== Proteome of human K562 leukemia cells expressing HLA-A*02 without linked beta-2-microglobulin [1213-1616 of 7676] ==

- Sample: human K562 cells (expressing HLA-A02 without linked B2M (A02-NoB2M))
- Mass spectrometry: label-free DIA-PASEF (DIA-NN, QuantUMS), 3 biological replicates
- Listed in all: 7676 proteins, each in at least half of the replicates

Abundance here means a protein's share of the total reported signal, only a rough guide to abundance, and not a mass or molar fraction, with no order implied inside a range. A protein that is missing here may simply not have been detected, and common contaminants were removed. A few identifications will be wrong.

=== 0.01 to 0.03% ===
L-aminoadipate-semialdehyde dehydrogenase-phosphopantetheinyl transferase (AASDHPPT); ATP-binding cassette sub-family C member 4 (ABCC4); Lysophosphatidylserine lipase ABHD12 (ABHD12); Apoptotic chromatin condensation inducer in the nucleus (ACIN1); Alpha-actinin-1 (ACTN1); Double-stranded RNA-specific adenosine deaminase (ADAR); Mitochondrial inner membrane m-AAA protease component AFG3L2 (AFG3L2); Delta-1-pyrroline-5-carboxylate synthase (ALDH18A1); Aldehyde dehydrogenase 1A1 (ALDH1A1); 4-trimethylaminobutyraldehyde dehydrogenase (ALDH9A1); Fructose-bisphosphate aldolase C (ALDOC); Annexin A3 (ANXA3); AP-1 complex subunit beta-1 (AP1B1); AP-1 complex subunit mu-1 (AP1M1); AP-2 complex subunit mu (AP2M1); AP-2 complex subunit sigma (AP2S1); Methylthioribulose-1-phosphate dehydratase (APIP); DNA dC->dU-editing enzyme APOBEC-3C (APOBEC3C); ADP-ribosylation factor 6 (ARF6).
Actin-related protein 2/3 complex subunit 1B (ARPC1B); Actin-related protein 2/3 complex subunit 2 (ARPC2); Ubiquitin-like-conjugating enzyme ATG3 (ATG3); V-type proton ATPase subunit H (ATP6V1H); Ataxin-2-like protein (ATXN2L); BAG family molecular chaperone regulator 2 (BAG2); Apoptosis regulator BAX (BAX); BRCA2 and CDKN1A-interacting protein (BCCIP); Ribosome biogenesis protein BMS1 homolog (BMS1); 3'(2'),5'-bisphosphate nucleotidase 1 (BPNT1); Protein BRICK1 (BRK1); BRO1 domain-containing protein BROX (BROX); Tyrosine-protein kinase BTK (BTK); eIF5-mimic protein 2 (BZW1); Ester hydrolase C11orf54 (C11orf54); Carbonic anhydrase-related protein (CA8); Macrophage-capping protein (CAPG); Caspase-6 (CASP6); Caveolae-associated protein 2 (CAVIN2).
Coiled-coil domain-containing protein 124 (CCDC124); Cell division cycle 5-like protein (CDC5L); Cyclin-dependent kinase 5 (CDK5); Cyclin-dependent kinase 6 (CDK6); Protein CDV3 homolog (CDV3); Coiled-coil-helix-coiled-coil-helix domain-containing protein 2 (CHCHD2); Chromodomain-helicase-DNA-binding protein 4 (CHD4); Calcineurin B homologous protein 1 (CHP1); Anamorsin (CIAPIN1); Cytoskeleton-associated protein 2-like (CKAP2L); Clathrin light chain A (CLTA); N-acylneuraminate cytidylyltransferase (CMAS); CCR4-NOT transcription complex subunit 1 (CNOT1); CCR4-NOT transcription complex subunit 7 (CNOT7); Cytochrome c oxidase assembly factor 4 homolog, mitochondrial (COA4); Coilin (COIL); COP9 signalosome complex subunit 2 (COPS2); Coronin-7 (CORO7); Cytochrome c oxidase subunit 5B, mitochondrial (COX5B).
Oxygen-dependent coproporphyrinogen-III oxidase, mitochondrial (CPOX); Probable serine carboxypeptidase CPVL (CPVL); Cold shock domain-containing protein E1 (CSDE1); Cleavage stimulation factor subunit 2 (CSTF2); Cystathionine gamma-lyase (CTH); Cathepsin B (CTSB); Dipeptidyl peptidase 1 (CTSC); Cathepsin Z (CTSZ); Cullin-4B (CUL4B); Cytochrome b5 type B (CYB5B); Small ribosomal subunit protein mS29 (DAP3); Aspartate--tRNA ligase, mitochondrial (DARS2); Deoxycytidylate deaminase (DCTD); DCN1-like protein 5 (DCUN1D5); Protein DDI1 homolog 2 (DDI2); ATP-dependent RNA helicase DDX19A (DDX19A); Probable ATP-dependent RNA helicase DDX23 (DDX23); ATP-dependent RNA helicase DDX42 (DDX42); ATP-dependent RNA helicase DDX50 (DDX50).
Decreased expression in renal and prostate cancer protein (DERPC); ATP-dependent RNA helicase DHX30 (DHX30); ATP-dependent DNA/RNA helicase DHX36 (DHX36); Diablo IAP-binding mitochondrial protein (DIABLO); DnaJ homolog subfamily A member 1 (DNAJA1); DnaJ homolog subfamily A member 3, mitochondrial (DNAJA3); DnaJ homolog subfamily C member 11 (DNAJC11); DnaJ homolog subfamily C member 7 (DNAJC7); DnaJ homolog subfamily C member 8 (DNAJC8); DnaJ homolog subfamily C member 9 (DNAJC9); DNA (cytosine-5)-methyltransferase 1 (DNMT1); Deoxyhypusine hydroxylase (DOHH); Dipeptidyl peptidase 3 (DPP3); Developmentally-regulated GTP-binding protein 2 (DRG2); Cytoplasmic dynein 1 intermediate chain 2 (DYNC1I2); Cytoplasmic dynein 1 light intermediate chain 1 (DYNC1LI1); Delta(3,5)-Delta(2,4)-dienoyl-CoA isomerase, mitochondrial (ECH1); Enoyl-CoA hydratase, mitochondrial (ECHS1); Proteasome adapter and scaffold protein ECM29 (ECPAS).
EH domain-containing protein 1 (EHD1); Eukaryotic translation initiation factor 2A (EIF2A); Eukaryotic initiation factor 4A-II (EIF4A2); Eukaryotic translation initiation factor 4 gamma 2 (EIF4G2); Elongin-B (ELOB); ER membrane protein complex subunit 1 (EMC1); Enolase-phosphatase E1 (ENOPH1); Epiplakin (EPPK1); ERO1-like protein alpha (ERO1A); FAS-associated factor 1 (FAF1); Oxaloacetate tautomerase FAHD2A, mitochondrial (FAHD2A); Protein FAM162A (FAM162A); Protein FAM98B (FAM98B); Fanconi anemia group I protein (FANCI); Low affinity immunoglobulin gamma Fc region receptor II-a (FCGR2A); Fructosamine-3-kinase (FN3K); Far upstream element-binding protein 3 (FUBP3); Gamma-aminobutyric acid receptor-associated protein-like 2 (GABARAPL2); Transcriptional repressor p66-alpha (GATAD2A).
Glutamate--cysteine ligase regulatory subunit (GCLM); Glycine cleavage system H protein, mitochondrial (GCSH); Elongation factor G, mitochondrial (GFM1); GDP-L-fucose synthase (GFUS); Gamma-glutamyl hydrolase (GGH); Beta-galactosidase (GLB1); Glia maturation factor beta (GMFB); Mannose-1-phosphate guanylyltransferase regulatory subunit alpha (GMPPA); Guanine nucleotide-binding protein subunit beta-like protein 1 (GNB1L); Golgin subfamily A member 2 (GOLGA2); Golgi reassembly-stacking protein 2 (GORASP2); Eukaryotic peptide chain release factor GTP-binding subunit ERF3B (GSPT2); Glycophorin-C (GYPC); Histone H2A type 1-B/E (H2AC4/H2AC25/H2AC6); Histidine--tRNA ligase, cytoplasmic (HARS1); HAUS augmin-like complex subunit 1 (HAUS1); HBS1-like protein (HBS1L); Host cell factor 1 (HCFC1); Histone deacetylase 2 (HDAC2).
5'-deoxynucleotidase HDDC2 (HDDC2); 3-hydroxyisobutyrate dehydrogenase, mitochondrial (HIBADH); Adenosine 5'-monophosphoramidase HINT2 (HINT2); Adenosine 5'-monophosphoramidase HINT3 (HINT3); Heme oxygenase 2 (HMOX2); Hydroxysteroid dehydrogenase-like protein 2 (HSDL2); Heat shock 70 kDa protein 14 (HSPA14); Hsp70-binding protein 1 (HSPBP1); Isoleucine--tRNA ligase, mitochondrial (IARS2); Isocitrate dehydrogenase [NAD] subunit beta, mitochondrial (IDH3B); Intraflagellar transport protein 25 homolog (IFT25); Integrator complex subunit 9 (INTS9); Importin-9 (IPO9); Integrin beta-1 (ITGB1); Jupiter microtubule associated homolog 1 (JPT1); Kinesin-like protein KIF22 (KIF22); Kinesin-1 heavy chain (KIF5B); Histone-lysine N-methyltransferase 2A (KMT2A); Glutathione S-transferase LANCL1 (LANCL1).
Lipopolysaccharide-responsive and beige-like anchor protein (LRBA); Lanosterol synthase (LSS); Leukotriene A-4 hydrolase (LTA4H); Lysophospholipase-like protein 1 (LYPLAL1); Protein LZIC (LZIC); Microtubule-actin cross-linking factor 1, isoforms 1/2/3/4/5 (MACF1); Melanoma-associated antigen B1 (MAGEB1); Melanoma-associated antigen C1 (MAGEC1); Mesencephalic astrocyte-derived neurotrophic factor (MANF); Membrane-bound acylglycerophosphatidylinositol O-acyltransferase MBOAT7 (MBOAT7); Methylcrotonoyl-CoA carboxylase beta chain, mitochondrial (MCCC2); Mediator of RNA polymerase II transcription subunit 16 (MED16); Protein MEMO1 (MEMO1); Helicase MOV-10 (MOV10); Mannose-P-dolichol utilization defect 1 protein (MPDU1); Double-strand break repair protein MRE11 (MRE11); Large ribosomal subunit protein bL19m (MRPL19); Large ribosomal subunit protein mL38 (MRPL38); Large ribosomal subunit protein mL41 (MRPL41).
Large ribosomal subunit protein mL49 (MRPL49); Small ribosomal subunit protein mS22 (MRPS22); Small ribosomal subunit protein mS34 (MRPS34); DNA mismatch repair protein Msh6 (MSH6); Monofunctional C1-tetrahydrofolate synthase, mitochondrial (MTHFD1L); Diphosphomevalonate decarboxylase (MVD); Myeloid-associated differentiation marker (MYADM); Myeloid-derived growth factor (MYDGF); N-alpha-acetyltransferase 10 (NAA10); NEDD8-activating enzyme E1 regulatory subunit (NAE1); Gamma-soluble NSF attachment protein (NAPG); RNA cytidine acetyltransferase (NAT10); Condensin complex subunit 3 (NCAPG); Nuclear cap-binding protein subunit 1 (NCBP1); NADH dehydrogenase [ubiquinone] 1 alpha subcomplex subunit 5 (NDUFA5); NADH dehydrogenase [ubiquinone] 1 alpha subcomplex assembly factor 4 (NDUFAF4); NADH dehydrogenase [ubiquinone] 1 beta subcomplex subunit 3 (NDUFB3); NADH dehydrogenase [ubiquinone] iron-sulfur protein 8, mitochondrial (NDUFS8); NADH dehydrogenase [ubiquinone] flavoprotein 1, mitochondrial (NDUFV1).
Negative elongation factor C/D (NELFCD); Na(+)/H(+) exchange regulatory cofactor NHE-RF1 (NHERF1); NHL repeat-containing protein 2 (NHLRC2); H/ACA ribonucleoprotein complex subunit 2 (NHP2); NIF3-like protein 1 (NIF3L1); BOS complex subunit NOMO1 (NOMO1); Ribosyldihydronicotinamide dehydrogenase [quinone] (NQO2); Nuclear receptor-binding protein (NRBP1); Nardilysin (NRDC); Cancer-related nucleoside-triphosphatase (NTPCR); NudC domain-containing protein 2 (NUDCD2); Diphosphoinositol polyphosphate phosphohydrolase 2 (NUDT4); Diphosphoinositol polyphosphate phosphohydrolase NUDT4B (NUDT4B); Nuclear mitotic apparatus protein 1 (NUMA1); Nuclear pore complex protein Nup155 (NUP155); Nucleoporin p54 (NUP54); Nuclear pore glycoprotein p62 (NUP62); Nuclear pore complex protein Nup88 (NUP88); OCIA domain-containing protein 1 (OCIAD1).
Dynamin-like GTPase OPA1, mitochondrial (OPA1); Oxysterol-binding protein-related protein 3 (OSBPL3); Oxysterol-binding protein-related protein 9 (OSBPL9); RNA polymerase II-associated factor 1 homolog (PAF1); Platelet-activating factor acetylhydrolase IB subunit beta (PAFAH1B1); P antigen family member 5 (PAGE5); p21-activated protein kinase-interacting protein 1 (PAK1IP1); Serine/threonine-protein kinase PAK 2 (PAK2); Mitochondrial import inner membrane translocase subunit TIM16 (PAM16); Programmed cell death protein 4 (PDCD4); Sister chromatid cohesion protein PDS5 homolog A (PDS5A); Peflin (PEF1); Prefoldin subunit 1 (PFDN1); Prefoldin subunit 6 (PFDN6); ATP-dependent 6-phosphofructokinase, liver type (PFKL); GPI-anchor transamidase (PIGK); GPI-anchor transamidase component PIGT (PIGT); Peptidyl-prolyl cis-trans isomerase NIMA-interacting 1 (PIN1); Peptidyl-prolyl cis-trans isomerase NIMA-interacting 4 (PIN4).
Phosphatidylinositol 5-phosphate 4-kinase type-2 gamma (PIP4K2C); PITH domain-containing protein 1 (PITHD1); Phosphatidylinositol transfer protein beta isoform (PITPNB); Serine/threonine-protein kinase N1 (PKN1); DNA-directed RNA polymerases I, II, and III subunit RPABC1 (POLR2E); DNA-directed RNA polymerases I, II, and III subunit RPABC3 (POLR2H); Inorganic pyrophosphatase 2, mitochondrial (PPA2); Amidophosphoribosyltransferase (PPAT); Peptidyl-prolyl cis-trans isomerase G (PPIG); RING-type E3 ubiquitin-protein ligase PPIL2 (PPIL2); Serine/threonine-protein phosphatase 1 regulatory subunit 10 (PPP1R10); Serine/threonine-protein phosphatase 2A 65 kDa regulatory subunit A beta isoform (PPP2R1B); Serine/threonine-protein phosphatase 2A 55 kDa regulatory subunit B alpha isoform (PPP2R2A); Serine/threonine-protein phosphatase 2A 56 kDa regulatory subunit delta isoform (PPP2R5D); Serine/threonine-protein phosphatase 4 catalytic subunit (PPP4C); Serine/threonine-protein phosphatase 4 regulatory subunit 1 (PPP4R1); Serine/threonine-protein phosphatase 6 catalytic subunit (PPP6C); 5'-AMP-activated protein kinase subunit gamma-1 (PRKAG1); cAMP-dependent protein kinase type II-beta regulatory subunit (PRKAR2B).
Serine/threonine-protein kinase PRP4 homolog (PRP4K); U4/U6 small nuclear ribonucleoprotein Prp31 (PRPF31); Pre-mRNA-processing factor 6 (PRPF6); 26S proteasome non-ATPase regulatory subunit 10 (PSMD10); 26S proteasome non-ATPase regulatory subunit 8 (PSMD8); Proteasome assembly chaperone 2 (PSMG2); Phosphoserine phosphatase (PSPH); Polypyrimidine tract-binding protein 2 (PTBP2); Small ribosomal subunit protein mS39 (PTCD3); Protein tyrosine phosphatase type IVA 2 (PTP4A2); Tyrosine-protein phosphatase non-receptor type 1 (PTPN1); Pseudouridylate synthase 1 homolog (PUS1); KH domain-containing RNA-binding protein QKI (QKI); Ras-related protein Rab-2A (RAB2A); Ras-related protein Rab-35 (RAB35); Ras-related protein Rab-6A (RAB6A); Ras-related C3 botulinum toxin substrate 1 (RAC1); mRNA export factor RAE1 (RAE1); Ras-related protein Ral-A (RALA).
Ras-related protein Ral-B (RALB); E3 SUMO-protein ligase RanBP2 (RANBP2); Ras-related protein Rap-1b (RAP1B); Probable arginine--tRNA ligase, mitochondrial (RARS2); Ribonucleoprotein PTB-binding 1 (RAVER1); Retinoblastoma-binding protein 5 (RBBP5); RNA-binding protein 28 (RBM28); RNA-binding protein 3 (RBM3); Radixin (RDX); Receptor expression-enhancing protein 5 (REEP5); Oligoribonuclease, mitochondrial (REXO2); Replication factor C subunit 2 (RFC2); Mitochondrial Rho GTPase 2 (RHOT2); Telomere-associated protein RIF1 (RIF1); mRNA cap guanine-N(7) methyltransferase (RNMT); Rho-associated protein kinase 1 (ROCK1); Ribose-5-phosphate isomerase (RPIA); Ribosomal protein uL30-like (RPL7L1); Small ribosomal subunit protein eS26 (RPS26).
Ribosomal protein S6 kinase alpha-3 (RPS6KA3); Ribosome-binding protein 1 (RRBP1); Ras suppressor protein 1 (RSU1); Sorting and assembly machinery component 50 homolog (SAMM50); SAM domain-containing protein SAMSN-1 (SAMSN1); Secretory carrier-associated membrane protein 3 (SCAMP3); Sec1 family domain-containing protein 1 (SCFD1); Protein SEC13 homolog (SEC13); Protein transport protein Sec23B (SEC23B); Translocation protein SEC63 homolog (SEC63); Selenoprotein F (SELENOF); Septin-5 (SEPTIN5); Sestrin-2 (SESN2); Splicing factor 3A subunit 2 (SF3A2); Splicing factor 3B subunit 4 (SF3B4); Adapter SH3BGRL (SH3BGRL); Endophilin-A2 (SH3GL1); Superkiller complex protein 8 (SKIC8); Mitochondrial 2-oxoglutarate/malate carrier protein (SLC25A11).
Electrogenic aspartate/glutamate antiporter SLC25A12, mitochondrial (SLC25A12); Mitochondrial adenyl nucleotide antiporter SLC25A24 (SLC25A24); SWI/SNF-related matrix-associated actin-dependent regulator of chromatin subfamily A member 4 (SMARCA4); SWI/SNF-related matrix-associated actin-dependent regulator of chromatin subfamily D member 1 (SMARCD1); SWI/SNF-related matrix-associated actin-dependent regulator of chromatin subfamily E member 1 (SMARCE1); Structural maintenance of chromosomes protein 1A (SMC1A); Spermine synthase (SMS); WD40 repeat-containing protein SMU1 (SMU1); Synaptosomal-associated protein 23 (SNAP23); U5 small nuclear ribonucleoprotein 40 kDa protein (SNRNP40); U1 small nuclear ribonucleoprotein A (SNRPA); SNW domain-containing protein 1 (SNW1); Sorting nexin-3 (SNX3); Protein SON (SON); Sorbitol dehydrogenase (SORD); Kinetochore protein Spc24 (SPC24); Kinetochore protein Spc25 (SPC25); Signal peptidase complex subunit 1 (SPCS1); Leukosialin (SPN).
Spectrin beta chain, non-erythrocytic 1 (SPTBN1); Sequestosome-1 (SQSTM1); Signal recognition particle subunit SRP72 (SRP72); SRSF protein kinase 1 (SRPK1); Signal recognition particle receptor subunit alpha (SRPRA); Serine/arginine-rich splicing factor 10 (SRSF10); Serine/arginine-rich splicing factor 6 (SRSF6); Stomatin (STOM); Syntaxin-7 (STX7); Succinate--CoA ligase [GDP-forming] subunit beta, mitochondrial (SUCLG2); Protein SGT1 homolog (SUGT1); ATP-dependent RNA helicase SUPV3L1, mitochondrial (SUPV3L1); Synapse-associated protein 1 (SYAP1); Translational activator of cytochrome c oxidase 1 (TACO1); Tubulin-folding cofactor B (TBCB); Transducin beta-like protein 3 (TBL3); FAST kinase domain-containing protein 4 (TBRG4); Treacle protein (TCOF1); Testin (TES).
Protein TFG (TFG); THO complex subunit 6 (THOC6); Thimet oligopeptidase (THOP1); Cytotoxic granule associated RNA binding protein TIA1 (TIA1); Mitochondrial import inner membrane translocase subunit TIM50 (TIMM50); Tight junction protein 1 (TJP1); Thymidine kinase, cytosolic (TK1); Transmembrane protein 106B (TMEM106B); Protein kish-A (TMEM167A); Transmembrane protein 214 (TMEM214); Transmembrane protein 33 (TMEM33); Transmembrane protein 43 (TMEM43); Tropomodulin-3 (TMOD3); Thiol S-methyltransferase TMT1A (TMT1A); Mitochondrial import receptor subunit TOM34 (TOMM34); Mitochondrial import receptor subunit TOM70 (TOMM70); Tumor protein D53 (TPD52L1); Thiopurine S-methyltransferase (TPMT); Trafficking protein particle complex subunit 3 (TRAPPC3).
Trafficking protein particle complex subunit 8 (TRAPPC8); Pachytene checkpoint protein 2 homolog (TRIP13); Thyroid receptor-interacting protein 6 (TRIP6); tRNA (uracil-5-)-methyltransferase homolog A (TRMT2A); CCA tRNA nucleotidyltransferase 1, mitochondrial (TRNT1); Hamartin (TSC1); Elongation factor Ts, mitochondrial (TSFM); Translin-associated protein X (TSNAX); Pre-rRNA-processing protein TSR1 homolog (TSR1); Tetratricopeptide repeat protein 1 (TTC1); Tetratricopeptide repeat protein 5 (TTC5); Twinfilin-2 (TWF2); Thioredoxin reductase 1, cytoplasmic (TXNRD1); SUMO-activating enzyme subunit 2 (UBA2); Ubiquitin-like modifier-activating enzyme 6 (UBA6); Ubiquitin domain-containing protein UBFD1 (UBFD1); Ubiquitin-like protein 4A (UBL4A); E3 UFM1-protein ligase 1 (UFL1); UDP-glucose 6-dehydrogenase (UGDH).
UDP-glucose:glycoprotein glucosyltransferase 1 (UGGT1); UTP--glucose-1-phosphate uridylyltransferase (UGP2); Protein unc-13 homolog D (UNC13D); Protein unc-45 homolog A (UNC45A); Cytochrome b-c1 complex subunit 7 (UQCRB); Ubiquitin carboxyl-terminal hydrolase 10 (USP10); Ubiquitin carboxyl-terminal hydrolase 39 (USP39); Ubiquitin carboxyl-terminal hydrolase 48 (USP48); Ubiquitin carboxyl-terminal hydrolase 5 (USP5); Ubiquitin carboxyl-terminal hydrolase 7 (USP7); U3 small nucleolar RNA-associated protein 14 homolog A (UTP14A); Small subunit processome component 20 homolog (UTP20); Vacuolar protein sorting-associated protein VTA1 homolog (VTA1); WW domain-binding protein 2 (WBP2); WD repeat-containing protein 3 (WDR3); WD repeat-containing protein 43 (WDR43); WD repeat-containing protein 82 (WDR82); Xaa-Pro aminopeptidase 1 (XPNPEP1); Exportin-7 (XPO7).
5'-3' exoribonuclease 2 (XRN2); Tyrosine--tRNA ligase, mitochondrial (YARS2); Synaptobrevin homolog YKT6 (YKT6); Zinc finger CCCH domain-containing protein 11A (ZC3H11A); Zinc finger CCCH-type antiviral protein 1 (ZC3HAV1).